vesicle-fusing ATPase (Vps4b) in Rattus norvegicus

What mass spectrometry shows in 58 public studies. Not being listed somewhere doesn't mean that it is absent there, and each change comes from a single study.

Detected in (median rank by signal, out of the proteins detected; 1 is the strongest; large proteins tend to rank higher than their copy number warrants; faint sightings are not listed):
  trigeminal ganglion  no. 730 of 4800 (1 study)
  RCS cells  no. 690 of 3400 (1 study)
  INS-1 cells  no. 1100 of 5000 (1 study)
  astrocytes  no. 970 of 3700 (1 study)
  NR8383 cells  no. 1200 of 6000 (1 study)
  lung  no. 1400 of 7600 (2 studies)
  thymus  no. 1000 of 3800 (1 study)
  INS-1E cells  no. 1700 of 10000 (1 study)
  spinal cord  no. 1500 of 6700 (2 studies, 1400 to 1500)
  PC12 cells  no. 1100 of 3700 (2 studies, 540 to 1700)
  cultured neuronal cells  no. 1500 of 6300 (1 study)
  kidney  no. 1500 of 6200 (4 studies, 1200 to 1800)
  cardiac fibroblasts  no. 1000 of 2800 (1 study)
  urine  no. 890 of 1900 (1 study)
  cardiomyocytes  no. 1400 of 4000 (3 studies, 1100 to 2300)
  left atrium  no. 1700 of 5600 (1 study)
  ovary  no. 1100 of 2400 (1 study)
  brain  no. 1500 of 3900 (3 studies, 1300 to 2500)
  right atrium  no. 1900 of 5700 (1 study)
  oligodendrocyte precursor cells  no. 1500 of 3400 (1 study)
  right ventricle  no. 1900 of 5300 (1 study)
  colon  no. 1100 of 1800 (1 study)
  cardiomyocyte-neuron co-culture  no. 1300 of 2500 (1 study)
  left ventricle  no. 1900 of 5400 (1 study)
  liver  no. 1700 of 3700 (7 studies, 620 to 2000)
  Sertoli cells  no. 1800 of 4400 (1 study)
  primary hepatocytes  no. 1300 of 2200 (1 study)
  neurointermediate lobe of pituitary  no. 2400 of 7400 (2 studies)
  heart primordium  no. 2400 of 7200 (1 study)
  testis  no. 1900 of 4400 (2 studies, 1400 to 2500)
  R28 cells  no. 1900 of 4200 (1 study)
  submandibular gland  no. 2000 of 4700 (1 study)
  spermatids  no. 2000 of 4200 (1 study)
  skeletal muscle  no. 1800 of 3400 (1 study)
  spermatocytes  no. 2000 of 4300 (1 study)
  cerebellar white matter  no. 2200 of 4900 (1 study)
  kidney tubules  no. 2500 of 5900 (1 study)
  bone marrow mesenchymal stromal cells  no. 2800 of 7300 (1 study)
  hippocampus  no. 2500 of 5600 (5 studies, 1900 to 3200)
  primitive heart tube  no. 2900 of 7100 (1 study)
  glomerulus  no. 2700 of 6200 (1 study)
  heart left ventricle  no. 2100 of 3300 (3 studies, 1800 to 2100)
  heart  no. 2500 of 4600 (5 studies, 1900 to 3900)
  prostate  no. 2300 of 3900 (1 study)
  frontal cortex  no. 2800 of 5800 (2 studies, 1400 to 4200)
  medial amygdala  no. 2600 of 4500 (1 study)
  cerebellum molecular layer  no. 3000 of 5100 (1 study)

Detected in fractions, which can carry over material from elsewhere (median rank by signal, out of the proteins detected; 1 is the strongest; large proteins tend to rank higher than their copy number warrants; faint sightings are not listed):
  INS-1E cells, cytoplasm  no. 820 of 6800 (1 study)
  cultured neuronal cells, culture medium  no. 720 of 2900 (1 study)

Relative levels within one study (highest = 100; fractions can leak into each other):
  lung 100, kidney 80, skeletal muscle 66, testis 48
  fractions of INS-1E cells: cytoplasm 100, whole 30, nucleus 3, membranes 2

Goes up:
  7-day myotubes vs undifferentiated myoblasts [membrane-enriched fraction of rat L6 myoblast cell line differentiated into myotubes]: 1.4× (n=3)

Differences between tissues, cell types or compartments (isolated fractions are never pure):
  cytoplasm vs total lysate [Rattus norvegicus INS-1E cells]: 2.5× higher (n=3)
  membrane fraction vs total lysate [Rattus norvegicus INS-1E cells]: 20× lower (n=3)
  nucleus vs total lysate [Rattus norvegicus INS-1E cells]: 12× lower (n=3)
  testis vs kidney [Rattus norvegicus]: 1.6× lower (n=4)